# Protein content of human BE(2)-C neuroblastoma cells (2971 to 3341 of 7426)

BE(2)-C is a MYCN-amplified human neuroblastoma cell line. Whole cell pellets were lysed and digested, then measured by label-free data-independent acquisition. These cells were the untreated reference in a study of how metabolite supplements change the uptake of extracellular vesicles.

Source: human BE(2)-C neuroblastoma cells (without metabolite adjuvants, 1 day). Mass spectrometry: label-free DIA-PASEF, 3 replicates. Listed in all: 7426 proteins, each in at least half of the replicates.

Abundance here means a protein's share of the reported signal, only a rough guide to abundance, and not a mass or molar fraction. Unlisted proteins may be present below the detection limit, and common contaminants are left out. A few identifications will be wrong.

gene name	accession	amount (ppm)
PRR3	P79522	42
CDKAL1	Q5VV42	42
SLC30A9	Q6PML9	42
CDK5	Q00535	42
CHCHD1	Q96BP2	42
CLCN5	P51795	42
UBE2G2	P60604	42
GPT2	Q8TD30	42
SMARCA1	P28370	42
SLC30A6	Q6NXT4	42
CBX8	Q9HC52	42
BAZ2A	Q9UIF9	42
ABCC4	O15439	42
TMEM245	Q9H330	42
BNIP1	Q12981	42
SKP2	Q13309	42
SMARCA2	P51531	42
ACTR10	Q9NZ32	42
STX7	O15400	42
PINX1	Q96BK5	42
GPKOW	Q92917	42
ADD3	Q9UEY8	42
SMNDC1	O75940	42
ICAM2	P13598	42
MTERF3	Q96E29	42
GBE1	Q04446	42
SURF2	Q15527	42
DDAH1	O94760	42
CHID1	Q9BWS9	42
ALG3	Q92685	42
NECTIN1	Q15223	42
CCDC51	Q96ER9	42
TXLNA	P40222	42
CDC27	P30260	42
MTMR9	Q96QG7	41
DICER1	Q9UPY3	41
XPR1	Q9UBH6	41
SMARCAD1	Q9H4L7	41
SAMHD1	Q9Y3Z3	41
NUDT16	Q96DE0	41
ATL1	Q8WXF7	41
ADO	Q96SZ5	41
MAPK3	P27361	41
YIPF4	Q9BSR8	41
RAB33B	Q9H082	41
XPO4	Q9C0E2	41
MICU2	Q8IYU8	41
PIGU	Q9H490	41
NELFE	P18615	41
ACTR1B	P42025	41
SH3GLB1	Q9Y371	41
RAB31	Q13636	41
CD59	P13987	41
NFYC	Q13952	41
SRRM1	Q8IYB3	41
INTS6	Q9UL03	41
UBE2Q1	Q7Z7E8	41
RPS6KA3	P51812	41
BCCIP	Q9P287	41
UBR7	Q8N806	41
COLEC11	Q9BWP8	41
APOOL	Q6UXV4	41
TERF2	Q15554	41
P3H4	Q92791	41
RFT1	Q96AA3	41
CCDC12	Q8WUD4	41
HSD17B8	Q92506	41
PAXX	Q9BUH6	41
CLASP1	Q7Z460	41
TBC1D24	Q9ULP9	41
HMG20A	Q9NP66	41
RAB3GAP2	Q9H2M9	41
CNOT7	Q9UIV1	41
MFSD10	Q14728	41
MED8	Q96G25	41
EML2	O95834	41
NCAPD2	Q15021	41
TRAPPC2L	Q9UL33	41
PLS1	Q14651	41
NOA1	Q8NC60	41
GLIPR2	Q9H4G4	41
UBE2C	O00762	41
RIF1	Q5UIP0	41
PPP1R10	Q96QC0	41
AKR1C2	P52895	41
PPP1R2	P41236	40
PPP1R8	Q12972	40
UFSP2	Q9NUQ7	40
ODR4	Q5SWX8	40
CNOT9	Q92600	40
SENP3	Q9H4L4	40
ABHD14B	Q96IU4	40
ARID1A	O14497	40
COQ3	Q9NZJ6	40
RSF1	Q96T23	40
PAK4	O96013	40
BACC1	Q8IXM2	40
NEMF	O60524	40
COX7A2L	O14548	40
PPP4R3A	Q6IN85	40
RRAS2	P62070	40
SDR39U1	Q9NRG7	40
TJP2	Q9UDY2	40
ARHGEF2	Q92974	40
MOB1A	Q9H8S9	40
MRPL30	Q8TCC3	40
SLC33A1	O00400	40
AKR1C3	P42330	40
STX12	Q86Y82	40
LYRM4	Q9HD34	40
PBRM1	Q86U86	40
ISCA1	Q9BUE6	40
METTL17	Q9H7H0	40
HPF1	Q9NWY4	40
PIP4P1	Q86T03	40
HPDL	Q96IR7	40
DLG1	Q12959	40
MFN2	O95140	40
RNF126	Q9BV68	40
QNG1	Q5T6V5	40
CCDC134	Q9H6E4	40
MAPRE2	Q15555	40
UBE2T	Q9NPD8	40
GUSB	P08236	40
TPX2	Q9ULW0	40
DOCK5	Q9H7D0	40
DDX20	Q9UHI6	40
PCM1	Q15154	40
ATP6AP2	O75787	40
NOL4	O94818	40
CGGBP1	Q9UFW8	40
SYAP1	Q96A49	40
EXOC2	Q96KP1	40
BRD1	O95696	40
PSMG2	Q969U7	39
AP3S1	Q92572	39
ATM	Q13315	39
EIF4E2	O60573	39
ZNF638	Q14966	39
BCKDK	O14874	39
CHMP7	Q8WUX9	39
ASPSCR1	Q9BZE9	39
TWF2	Q6IBS0	39
GPX7	Q96SL4	39
DRG2	P55039	39
C8orf33	Q9H7E9	39
CRELD2	Q6UXH1	39
NHLRC2	Q8NBF2	39
SMAD5	Q99717	39
TMEM147	Q9BVK8	39
RUFY3	Q7L099	39
RBM26	Q5T8P6	39
CERT1	Q9Y5P4	39
SUMF2	Q8NBJ7	39
TST	Q16762	39
NOL8	Q76FK4	39
MSRB2	Q9Y3D2	39
ARMT1	Q9H993	39
L3MBTL2	Q969R5	39
SNTB2	Q13425	39
FARS2	O95363	39
ANK2	Q01484	39
KNOP1	Q1ED39	39
INTS10	Q9NVR2	39
EXOC4	Q96A65	39
LIPA	P38571	39
SIN3A	Q96ST3	39
TFB1M	Q8WVM0	39
SPTLC2	O15270	39
BRI3BP	Q8WY22	39
ARMC10	Q8N2F6	39
ZNF148	Q9UQR1	39
PANX1	Q96RD7	39
FKBP14	Q9NWM8	39
CHMP1B	Q7LBR1	39
CPT2	P23786	39
IQGAP3	Q86VI3	39
AKR7A2	O43488	39
PGAP1	Q75T13	39
PNKP	Q96T60	39
VPS53	Q5VIR6	39
DSP	P15924	39
DNASE2	O00115	39
HDGFL2	Q7Z4V5	39
PRORP	O15091	39
LARP4B	Q92615	39
ACSF3	Q4G176	39
C11orf68	Q9H3H3	38
MAN1A2	O60476	38
NDUFAF7	Q7L592	38
STARD3NL	O95772	38
METAP1	P53582	38
VPS4B	O75351	38
MRPS33	Q9Y291	38
ACAD8	Q9UKU7	38
TATDN1	Q6P1N9	38
USP24	Q9UPU5	38
RAB9A	P51151	38
HSPA14	Q0VDF9	38
IPO11	Q9UI26	38
TBX2	Q13207	38
CDC42BPB	Q9Y5S2	38
ELP3	Q9H9T3	38
TCF4	P15884	38
TMEM87A	Q8NBN3	38
NEK9	Q8TD19	38
SPG21	Q9NZD8	38
PIR	O00625	38
PHAX	Q9H814	38
TRMT61A	Q96FX7	38
NOL9	Q5SY16	38
MSI1	O43347	38
GPT	P24298	38
RPRD1A	Q96P16	38
VPS16	Q9H269	38
ELAC2	Q9BQ52	38
SUPT4H1	P63272	38
WIZ	O95785	38
CHAF1B	Q13112	38
CD81	P60033	38
CEP97	Q8IW35	38
TRMT2A	Q8IZ69	38
PROX1	Q92786	38
COMMD2	Q86X83	38
CENPB	P07199	38
CASC3	O15234	38
MEX3A	A1L020	38
SRC	P12931	38
NOVA1	P51513	38
SAP30BP	Q9UHR5	38
GNB4	Q9HAV0	38
ATP11C	Q8NB49	38
GAK	O14976	38
SNX18	Q96RF0	38
THYN1	Q9P016	38
EP300	Q09472	38
ALG11	Q2TAA5	38
CFAP298	P57076	38
SSU72	Q9NP77	38
SPATS2L	Q9NUQ6	38
CAMLG	P49069	38
ARID1B	Q8NFD5	37
CADM2	Q8N3J6	37
NT5C3A	Q9H0P0	37
NADK2	Q4G0N4	37
ARSB	P15848	37
DUSP12	Q9UNI6	37
KIF20A	O95235	37
DDA1	Q9BW61	37
CCDC6	Q16204	37
NIPBL	Q6KC79	37
PTCD1	O75127	37
TOMM22	Q9NS69	37
KNTC1	P50748	37
WDR70	Q9NW82	37
TENM3	Q9P273	37
RRP8	O43159	37
METTL13	Q8N6R0	37
OGFR	Q9NZT2	37
POLR1F	Q3B726	37
GTF2E2	P29084	37
HECTD1	Q9ULT8	37
NT5DC3	Q86UY8	37
AFDN	P55196	37
MIA2	Q96PC5	37
RAB23	Q9ULC3	37
EHMT2	Q96KQ7	37
PLCG1	P19174	37
POM121	Q96HA1	37
C11orf54	Q9H0W9	37
EIF1B	O60739	37
BPTF	Q12830	37
SNAP29	O95721	37
COG8	Q96MW5	37
DFFA	O00273	37
SMAP2	Q8WU79	37
CZIB	Q9NWV4	37
CHD1	O14646	37
ORC3	Q9UBD5	37
GSN	P06396	37
WDR33	Q9C0J8	37
NUSAP1	Q9BXS6	37
TMEM41A	Q96HV5	37
TIMM29	Q9BSF4	36
ABLIM1	O14639	36
GABPA	Q06546	36
MAPK8IP3	Q9UPT6	36
DGUOK	Q16854	36
NEU1	Q99519	36
SQLE	Q14534	36
SLC25A32	Q9H2D1	36
CRK	P46108	36
KRI1	Q8N9T8	36
PUM2	Q8TB72	36
IPO8	O15397	36
DMAC2L	Q99766	36
GPAT4	Q86UL3	36
SCML2	Q9UQR0	36
HSPA13	P48723	36
TMEM165	Q9HC07	36
COPZ1	P61923	36
PI4KA	P42356	36
ADAM9	Q13443	36
TYMS	P04818	36
AGL	P35573	36
NHERF1	O14745	36
BRD2	P25440	36
PRKAR1A	P10644	36
PPP4R2	Q9NY27	36
KIF23	Q02241	36
RABGEF1	Q9UJ41	36
LSM1	O15116	36
FDX1	P10109	36
RAMAC	Q9BTL3	36
SLK	Q9H2G2	36
RPS19BP1	Q86WX3	36
TDRKH	Q9Y2W6	36
BABAM2	Q9NXR7	36
CCNK	O75909	36
SCAF1	Q9H7N4	36
CLCN3	P51790	36
ZNF593	O00488	36
KIF11	P52732	36
CHMP5	Q9NZZ3	36
WASHC4	Q2M389	36
TELO2	Q9Y4R8	36
CKAP2	Q8WWK9	36
RAB4B	P61018	36
MAN2B1	O00754	36
MAP7	Q14244	36
RP2	O75695	36
PRIM2	P49643	36
RNF20	Q5VTR2	36
FAM91A1	Q658Y4	35
EED	O75530	35
NRDC	O43847	35
NFIX	Q14938	35
PHF14	O94880	35
YEATS4	O95619	35
HTATIP2	Q9BUP3	35
EEF1AKMT4-ECE2	P0DPD8	35
NUBPL	Q8TB37	35
SAMD1	Q6SPF0	35
PRP4K	Q13523	35
UBR5	O95071	35
NDC1	Q9BTX1	35
UBE2H	P62256	35
TUBGCP4	Q9UGJ1	35
NUBP2	Q9Y5Y2	35
EIF4G3	O43432	35
EPB41L5	Q9HCM4	35
CSTF2T	Q9H0L4	35
PPFIA1	Q13136	35
PGM1	P36871	35
PHKA1	P46020	35
SNF8	Q96H20	35
RNF113A	O15541	35
CORO2A	Q92828	35
SLC7A2	P52569	35
CDK2	P24941	35
STX6	O43752	35
SFXN4	Q6P4A7	35
DYNC2LI1	Q8TCX1	35
KCTD12	Q96CX2	35
TTC19	Q6DKK2	35
TMLHE	Q9NVH6	35
AAGAB	Q6PD74	35
SHC1	P29353	35
STAU2	Q9NUL3	35
JAGN1	Q8N5M9	35
DHX33	Q9H6R0	35